# Caenorhabditis elegans twf-2 – TWinFilin actin binding protein homolog

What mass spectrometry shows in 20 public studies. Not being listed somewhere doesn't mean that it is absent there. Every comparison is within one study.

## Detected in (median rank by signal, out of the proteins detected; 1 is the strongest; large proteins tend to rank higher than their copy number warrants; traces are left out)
- whole animal; no. 1200 of 4700 (4 studies, 800 to 1700)
- whole organism; no. 1200 of 4500 (5 studies, 960 to 1600)
- young adult; no. 1300 of 4900 (1 study)
- embryo; no. 890 of 1900 (1 study)
- L4 larva; no. 1000 of 1700 (1 study)
- whole body; no. 1200 of 1800 (3 studies, 400 to 1900)
- intestine; no. 1400 of 2100 (1 study)
- adult worm; no. 1400 of 2100 (1 study)

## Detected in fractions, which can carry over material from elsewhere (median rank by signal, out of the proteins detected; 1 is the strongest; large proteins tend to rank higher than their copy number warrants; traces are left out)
- whole animal, insoluble fraction; no. 920 of 3900 (1 study)
- whole-animal lysate, soluble fraction; no. 1200 of 4000 (1 study)

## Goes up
- mobility class C vs mobility class A — single whole aged Caenorhabditis elegans worms — 1.6× (n=10)
- mobility class C vs mobility class B — single whole aged Caenorhabditis elegans worms — 1.6× (n=10)

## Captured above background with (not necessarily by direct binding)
- TurboID::NPP-14 pull-down vs TurboID::PIE-1 3'UTR control — TurboID proximity-labelling pull-downs from adult Caenorhabditis elegans — 86× (n=3)

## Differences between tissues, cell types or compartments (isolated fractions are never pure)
- gonad vs intestine, single-worm tissue — Caenorhabditis elegans — 8.2× lower (n=6)
- gonad vs intestine, tissue pooled from five worms — Caenorhabditis elegans — 9.7× lower (n=4)